Homo sapiens CFAP161, Cilia- and flagella-associated protein 161

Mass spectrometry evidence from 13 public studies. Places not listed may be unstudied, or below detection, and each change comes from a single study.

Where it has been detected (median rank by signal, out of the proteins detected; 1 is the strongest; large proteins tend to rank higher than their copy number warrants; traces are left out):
sperm — rank 810 of 3300 (8 studies, middle half 660 to 980)
RPMI 8226 cells — rank 740 of 1600 (1 study)
small airway — rank 1100 of 2600 (1 study)
lung airway cells — rank 1000 of 1500 (1 study)
semen — rank 1200 of 1800 (1 study)
nasal epithelium ALI culture — rank 2000 of 4300 (1 study)
nasal epithelium ALI culture (Homo sapiens with Severe acute respiratory syndrome coronavirus 2) — rank 2100 of 4300 (1 study)
honeycomb cyst airway — rank 2100 of 3500 (1 study)

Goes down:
laser-microdissected epithelial cells from human fallopian tube lesions and high-grade serous carcinoma; STIL vs FOXJ1-negative epithelium: 3.2× (n=8)
laser-microdissected epithelial cells from human fallopian tube lesions and high-grade serous carcinoma; p53 signature vs FOXJ1-negative epithelium: 3.4× (n=5)
laser-microdissected epithelial cells from human fallopian tube lesions and high-grade serous carcinoma; invasive carcinoma vs FOXJ1-negative epithelium: quantified only in FOXJ1 negative (n=6)

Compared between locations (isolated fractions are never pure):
laser-microdissected epithelial cells from human fallopian tube lesions and high-grade serous carcinoma; FOXJ1-positive vs FOXJ1-negative epithelium: 3.3× higher (n=25)